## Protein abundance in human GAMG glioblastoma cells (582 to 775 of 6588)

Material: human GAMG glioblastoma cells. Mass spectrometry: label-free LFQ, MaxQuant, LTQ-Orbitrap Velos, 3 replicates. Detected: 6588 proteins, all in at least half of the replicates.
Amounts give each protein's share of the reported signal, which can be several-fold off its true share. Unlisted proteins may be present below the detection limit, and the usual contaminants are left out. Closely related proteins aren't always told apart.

AP-3 complex subunit delta-1 (AP3D1) [O14617]: 0.04%; Mesencephalic astrocyte-derived neurotrophic factor (MANF) [P55145]: 0.04%; Eukaryotic translation initiation factor 3 subunit C (EIF3C/EIF3CL) [Q99613]: 0.04%; Synaptic vesicle membrane protein VAT-1 homolog (VAT1) [Q99536]: 0.04%; Single-stranded DNA-binding protein, mitochondrial (SSBP1) [Q04837]: 0.04%; Proteasome adapter and scaffold protein ECM29 (ECPAS) [Q5VYK3]: 0.04%; Death-associated protein kinase 3 (DAPK3) [O43293]: 0.04%; Integrin alpha-3 (ITGA3) [P26006]: 0.04%; Annexin A8 (ANXA8) [P13928]: 0.04%; Hydroxyacyl-coenzyme A dehydrogenase, mitochondrial (HADH) [Q16836]: 0.04%; Deoxynucleoside triphosphate triphosphohydrolase SAMHD1 (SAMHD1) [Q9Y3Z3]: 0.04%; N-alpha-acetyltransferase 15, NatA auxiliary subunit (NAA15) [Q9BXJ9]: 0.04%; Catechol O-methyltransferase (COMT) [P21964]: 0.04%; Protein kinase C alpha type (PRKCA) [P17252]: 0.04%; Signal transducer and activator of transcription 1-alpha/beta (STAT1) [P42224]: 0.039%; Proteasome subunit alpha type-2 (PSMA2) [P25787]: 0.039%; D-dopachrome decarboxylase (DDT/DDTL) [P30046]: 0.039%; Peroxiredoxin-2 (PRDX2) [P32119]: 0.039%; Histone-binding protein RBBP7 (RBBP7) [Q16576]: 0.039%.
Nuclear transport factor 2 (NUTF2) [P61970]: 0.039%; Serine/threonine-protein phosphatase 2A activator (PTPA) [Q15257]: 0.039%; Thioredoxin reductase 1, cytoplasmic (TXNRD1) [Q16881]: 0.039%; Mitochondrial inner membrane m-AAA protease component AFG3L2 (AFG3L2) [Q9Y4W6]: 0.039%; Sterol-4-alpha-carboxylate 3-dehydrogenase, decarboxylating (NSDHL) [Q15738]: 0.039%; X-ray repair cross-complementing protein 5 (XRCC5) [P13010]: 0.039%; E3 SUMO-protein ligase RanBP2 (RANBP2) [P49792]: 0.039%; Signal recognition particle subunit SRP72 (SRP72) [O76094]: 0.039%; U1 small nuclear ribonucleoprotein 70 kDa (SNRNP70) [P08621]: 0.039%; 26S proteasome regulatory subunit 4 (PSMC1) [P62191]: 0.039%; Splicing factor 3A subunit 3 (SF3A3) [Q12874]: 0.038%; RNA transcription, translation and transport factor protein (RTRAF) [Q9Y224]: 0.038%; Cystatin-B (CSTB) [P04080]: 0.038%; Pyridoxal kinase (PDXK) [O00764]: 0.038%; Elongation factor 1-beta (EEF1B2) [P24534]: 0.038%; Glutamine--fructose-6-phosphate aminotransferase [isomerizing] 1 (GFPT1) [Q06210]: 0.038%; Ribosome biogenesis protein BRX1 homolog (BRIX1) [Q8TDN6]: 0.038%; Fumarate hydratase, mitochondrial (FH) [P07954]: 0.038%; Endoplasmic reticulum resident protein 44 (ERP44) [Q9BS26]: 0.038%.
CD59 glycoprotein (CD59) [P13987]: 0.038%; Serine/arginine-rich splicing factor 1 (SRSF1) [Q07955]: 0.038%; Protein diaphanous homolog 1 (DIAPH1) [O60610]: 0.038%; Zinc finger protein 143 (ZNF143) [P52747]: 0.038%; Succinate--CoA ligase [GDP-forming] subunit beta, mitochondrial (SUCLG2) [Q96I99]: 0.038%; Small glutamine-rich tetratricopeptide repeat-containing protein alpha (SGTA) [O43765]: 0.037%; Protein prune homolog 2 (PRUNE2) [Q8WUY3]: 0.037%; La-related protein 1 (LARP1) [Q6PKG0]: 0.037%; Nuclear pore complex protein Nup205 (NUP205) [Q92621]: 0.037%; Quinone oxidoreductase (CRYZ) [Q08257]: 0.037%; 26S proteasome non-ATPase regulatory subunit 7 (PSMD7) [P51665]: 0.037%; DNA replication licensing factor MCM2 (MCM2) [P49736]: 0.037%; Structural maintenance of chromosomes protein 3 (SMC3) [Q9UQE7]: 0.037%; Mitochondrial proton/calcium exchanger protein (LETM1) [O95202]: 0.037%; Intermembrane lipid transfer protein VPS13C (VPS13C) [Q709C8]: 0.037%; EF-hand domain-containing protein D2 (EFHD2) [Q96C19]: 0.037%; DNA replication licensing factor MCM4 (MCM4) [P33991]: 0.037%; Mothers against decapentaplegic homolog 2 (SMAD2) [Q15796]: 0.037%; Large ribosomal subunit protein eL27 (RPL27) [P61353]: 0.037%.
Fatty acid CoA ligase Acsl3 (ACSL3) [O95573]: 0.037%; Chromobox protein homolog 5 (CBX5) [P45973]: 0.037%; DNA replication licensing factor MCM6 (MCM6) [Q14566]: 0.037%; Epidermal growth factor receptor (EGFR) [P00533]: 0.037%; Eukaryotic translation initiation factor 3 subunit D (EIF3D) [O15371]: 0.037%; Isocitrate dehydrogenase [NAD] subunit beta, mitochondrial (IDH3B) [O43837]: 0.037%; Fascin (FSCN1) [Q16658]: 0.037%; Reticulon-4 (RTN4) [Q9NQC3]: 0.037%; Eukaryotic translation initiation factor 2 subunit 1 (EIF2S1) [P05198]: 0.036%; Malate dehydrogenase, cytoplasmic (MDH1) [P40925]: 0.036%; Superoxide dismutase [Mn], mitochondrial (SOD2) [P04179]: 0.036%; Cell adhesion molecule 1 (CADM1) [Q9BY67]: 0.036%; 5'-3' exoribonuclease 2 (XRN2) [Q9H0D6]: 0.036%; Utrophin (UTRN) [P46939]: 0.036%; Sodium-coupled neutral amino acid symporter 2 (SLC38A2) [Q96QD8]: 0.036%; Small ribosomal subunit protein eS6 (RPS6) [P62753]: 0.036%; Acyl-coenzyme A thioesterase 9, mitochondrial (ACOT9) [Q9Y305]: 0.036%; Enhancer of rudimentary homolog (ERH) [P84090]: 0.036%; DNA repair protein RAD50 (RAD50) [Q92878]: 0.036%.
Eukaryotic translation initiation factor 5 (EIF5) [P55010]: 0.036%; Inosine-5'-monophosphate dehydrogenase 2 (IMPDH2) [P12268]: 0.036%; Catalase (CAT) [P04040]: 0.036%; Coactosin-like protein (COTL1) [Q14019]: 0.035%; Cysteine and glycine-rich protein 1 (CSRP1) [P21291]: 0.035%; Dynamin-like GTPase OPA1, mitochondrial (OPA1) [O60313]: 0.035%; Ran-specific GTPase-activating protein (RANBP1) [P43487]: 0.035%; Tight junction protein 2 (TJP2) [Q9UDY2]: 0.035%; AP-1 complex subunit beta-1 (AP1B1) [Q10567]: 0.035%; Sterol carrier protein 2 (SCP2) [P22307]: 0.035%; Integrin beta-1 (ITGB1) [P05556]: 0.035%; Protein DEK (DEK) [P35659]: 0.035%; Tubulin beta-6 chain (TUBB6) [Q9BUF5]: 0.035%; Small ribosomal subunit protein eS25 (RPS25) [P62851]: 0.035%; Nardilysin (NRDC) [O43847]: 0.035%; Isoleucine--tRNA ligase, mitochondrial (IARS2) [Q9NSE4]: 0.035%; Signal recognition particle subunit SRP54 (SRP54) [P61011]: 0.035%; Splicing factor U2AF 65 kDa subunit (U2AF2) [P26368]: 0.035%; Ubiquitin carboxyl-terminal hydrolase 7 (USP7) [Q93009]: 0.035%.
Signal recognition particle subunit SRP68 (SRP68) [Q9UHB9]: 0.035%; Septin-6 (SEPTIN6) [Q14141]: 0.035%; Plastin-2 (LCP1) [P13796]: 0.034%; Exportin-T (XPOT) [O43592]: 0.034%; Nucleolar protein 58 (NOP58) [Q9Y2X3]: 0.034%; Calcium-binding protein 39 (CAB39) [Q9Y376]: 0.034%; Ubiquitin-conjugating enzyme E2 variant 1 (UBE2V1) [Q13404]: 0.034%; Coatomer subunit zeta-1 (COPZ1) [P61923]: 0.034%; Pre-mRNA-processing factor 19 (PRPF19) [Q9UMS4]: 0.034%; Astrocytic phosphoprotein PEA-15 (PEA15) [Q15121]: 0.034%; Phenylalanine--tRNA ligase beta subunit (FARSB) [Q9NSD9]: 0.034%; Far upstream element-binding protein 2 (KHSRP) [Q92945]: 0.034%; Interferon-induced, double-stranded RNA-activated protein kinase (EIF2AK2) [P19525]: 0.034%; Structural maintenance of chromosomes flexible hinge domain-containing protein 1 (SMCHD1) [A6NHR9]: 0.034%; Pyruvate dehydrogenase E1 component subunit alpha, somatic form, mitochondrial (PDHA1) [P08559]: 0.034%; Proteasome subunit beta type-2 (PSMB2) [P49721]: 0.034%; ATP-binding cassette sub-family F member 2 (ABCF2) [Q9UG63]: 0.034%; Insulin-like growth factor 2 mRNA-binding protein 3 (IGF2BP3) [O00425]: 0.034%; Nucleosome assembly protein 1-like 4 (NAP1L4) [Q99733]: 0.034%.
Synaptojanin-2 (SYNJ2) [O15056]: 0.034%; Protein phosphatase 1 regulatory subunit 7 (PPP1R7) [Q15435]: 0.034%; GrpE protein homolog 1, mitochondrial (GRPEL1) [Q9HAV7]: 0.034%; Protein SEC13 homolog (SEC13) [P55735]: 0.034%; Caveolin-1 (CAV1) [Q03135]: 0.033%; Sorting nexin-2 (SNX2) [O60749]: 0.033%; Activator of 90 kDa heat shock protein ATPase homolog 1 (AHSA1) [O95433]: 0.033%; Ribonuclease inhibitor (RNH1) [P13489]: 0.033%; Melanoma-associated antigen D2 (MAGED2) [Q9UNF1]: 0.033%; Guanine nucleotide-binding protein G(s) subunit alpha isoforms XLas (GNAS) [Q5JWF2]: 0.033%; Procollagen-lysine,2-oxoglutarate 5-dioxygenase 2 (PLOD2) [O00469]: 0.033%; RNA-binding protein FUS (FUS) [P35637]: 0.033%; Trifunctional enzyme subunit beta, mitochondrial (HADHB) [P55084]: 0.033%; mRNA turnover protein 4 homolog (MRTO4) [Q9UKD2]: 0.033%; RNA-binding protein 8A (RBM8A) [Q9Y5S9]: 0.033%; Sulfide:quinone oxidoreductase, mitochondrial (SQOR) [Q9Y6N5]: 0.033%; Laminin subunit gamma-1 (LAMC1) [P11047]: 0.033%; Inositol 1,4,5-trisphosphate-gated calcium channel ITPR3 (ITPR3) [Q14573]: 0.033%; Large ribosomal subunit protein uL11 (RPL12) [P30050]: 0.033%.
Probable ATP-dependent RNA helicase DDX6 (DDX6) [P26196]: 0.033%; H/ACA ribonucleoprotein complex subunit DKC1 (DKC1) [O60832]: 0.033%; RNA cytidine acetyltransferase (NAT10) [Q9H0A0]: 0.033%; Cofilin-2 (CFL2) [Q9Y281]: 0.033%; PAT complex subunit CCDC47 (CCDC47) [Q96A33]: 0.033%; Bifunctional purine biosynthesis protein ATIC (ATIC) [P31939]: 0.033%; Bifunctional phosphoribosylaminoimidazole carboxylase/phosphoribosylaminoimidazole succinocarboxamide synthetase (PAICS) [P22234]: 0.033%; Ras-related protein Rab-14 (RAB14) [P61106]: 0.033%; Unconventional myosin-XVIIIa (MYO18A) [Q92614]: 0.032%; SWI/SNF-related matrix-associated actin-dependent regulator of chromatin subfamily A member 5 (SMARCA5) [O60264]: 0.032%; Small ribosomal subunit protein uS19 (RPS15) [P62841]: 0.032%; Structural maintenance of chromosomes protein 1A (SMC1A) [Q14683]: 0.032%; Integrin alpha-V (ITGAV) [P06756]: 0.032%; Alpha-2-macroglobulin receptor-associated protein (LRPAP1) [P30533]: 0.032%; Glutathione S-transferase 3, mitochondrial (MGST3) [O14880]: 0.032%; Nucleolar RNA helicase 2 (DDX21) [Q9NR30]: 0.032%; Ribose-phosphate pyrophosphokinase 1 (PRPS1) [P60891]: 0.032%; Rho GTPase-activating protein 1 (ARHGAP1) [Q07960]: 0.032%; E3 ubiquitin/ISG15 ligase TRIM25 (TRIM25) [Q14258]: 0.032%.
Protein FAM50A (FAM50A) [Q14320]: 0.032%; Emerin (EMD) [P50402]: 0.032%; Ferritin heavy chain (FTH1) [P02794]: 0.032%; OCIA domain-containing protein 2 (OCIAD2) [Q56VL3]: 0.032%; Zinc finger CCCH-type antiviral protein 1 (ZC3HAV1) [Q7Z2W4]: 0.032%; Succinate dehydrogenase [ubiquinone] flavoprotein subunit, mitochondrial (SDHA) [P31040]: 0.032%; Guanylate-binding protein 1 (GBP1) [P32455]: 0.032%; Chromodomain-helicase-DNA-binding protein 4 (CHD4) [Q14839]: 0.032%; Leucine-rich repeat-containing protein 41 (LRRC41) [Q15345]: 0.032%; Heterogeneous nuclear ribonucleoprotein H3 (HNRNPH3) [P31942]: 0.032%; Src substrate cortactin (CTTN) [Q14247]: 0.032%; Endophilin-B1 (SH3GLB1) [Q9Y371]: 0.032%; WASH complex subunit 4 (WASHC4) [Q2M389]: 0.032%; Large ribosomal subunit protein eL14 (RPL14) [P50914]: 0.032%; Tight junction protein 1 (TJP1) [Q07157]: 0.032%; NADH dehydrogenase [ubiquinone] flavoprotein 1, mitochondrial (NDUFV1) [P49821]: 0.032%; Transmembrane emp24 domain-containing protein 2 (TMED2) [Q15363]: 0.032%; Cold shock domain-containing protein E1 (CSDE1) [O75534]: 0.032%; Leucine-rich repeat-containing protein 40 (LRRC40) [Q9H9A6]: 0.032%.
FACT complex subunit SSRP1 (SSRP1) [Q08945]: 0.032%; FACT complex subunit SPT16 (SUPT16H) [Q9Y5B9]: 0.032%; AP-3 complex subunit beta-1 (AP3B1) [O00203]: 0.032%; Very-long-chain 3-oxoacyl-CoA reductase (HSD17B12) [Q53GQ0]: 0.032%; Very-long-chain (3R)-3-hydroxyacyl-CoA dehydratase 3 (HACD3) [Q9P035]: 0.031%; S-phase kinase-associated protein 1 (SKP1) [P63208]: 0.031%; Radixin (RDX) [P35241]: 0.031%; RuvB-like 1 (RUVBL1) [Q9Y265]: 0.031%; Ubiquitin carboxyl-terminal hydrolase isozyme L1 (UCHL1) [P09936]: 0.031%; Cytochrome c oxidase subunit NDUFA4 (NDUFA4) [O00483]: 0.031%; Cytochrome c (CYCS) [P99999]: 0.031%; Actin-related protein 2/3 complex subunit 5 (ARPC5) [O15511]: 0.031%; RNA-binding protein FXR1 (FXR1) [P51114]: 0.031%; Methylsterol monooxygenase 1 (MSMO1) [Q15800]: 0.031%; MICOS complex subunit MIC19 (CHCHD3) [Q9NX63]: 0.031%; CD166 antigen (ALCAM) [Q13740]: 0.031%; COP9 signalosome complex subunit 2 (COPS2) [P61201]: 0.031%; Peptidyl-prolyl cis-trans isomerase FKBP1A (FKBP1A) [P62942]: 0.031%; CAAX prenyl protease 1 homolog (ZMPSTE24) [O75844]: 0.031%.
Protein DDI1 homolog 2 (DDI2) [Q5TDH0]: 0.031%; E3 ubiquitin-protein ligase TRIM4 (TRIM4) [Q9C037]: 0.03%; Glutaminase kidney isoform, mitochondrial (GLS) [O94925]: 0.03%; Glyoxalase domain-containing protein 4 (GLOD4) [Q9HC38]: 0.03%.